Cgn (Cingulin) in Rattus norvegicus

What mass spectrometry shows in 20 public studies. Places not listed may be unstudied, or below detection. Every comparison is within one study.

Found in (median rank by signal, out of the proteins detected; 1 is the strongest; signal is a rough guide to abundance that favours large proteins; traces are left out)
- Sertoli cells: no. 370 of 4400 (1 study)
- spermatocytes: no. 660 of 4300 (1 study)
- skeletal muscle: no. 770 of 3400 (1 study)
- spermatids: no. 940 of 4200 (1 study)
- liver: no. 900 of 3600 (8 studies, middle half 790 to 1400)
- heart primordium: no. 1300 of 7200 (1 study)
- lung: no. 1800 of 7600 (2 studies)
- prostate: no. 1400 of 3900 (1 study)
- neurointermediate lobe of pituitary: no. 2100 of 7400 (2 studies, 1700 to 2400)
- testis: no. 1600 of 4400 (2 studies, 1300 to 1900)
- submandibular gland: no. 2000 of 4700 (1 study)
- kidney: no. 2800 of 7300 (3 studies, 2800 to 2900)
- primitive heart tube: no. 2900 of 7100 (1 study)
- kidney tubules: no. 3500 of 5900 (1 study)
- INS-1 cells: no. 3400 of 5000 (1 study)
- glomerulus: no. 3900 of 6200 (1 study)

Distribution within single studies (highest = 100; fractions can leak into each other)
- skeletal muscle 100, testis 55, lung 32, kidney 17

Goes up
- neonatal rat ventricular myocytes in culture | Tbx18 transduction vs GFP transduction | 2.3x (n=5)

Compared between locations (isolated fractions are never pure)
- Rattus norvegicus | lung vs kidney | 1.7x higher (n=4)
- Rattus norvegicus | leg muscle vs kidney | 6.2x higher (n=4)
- Rattus norvegicus | testis vs kidney | 3.3x higher (n=4)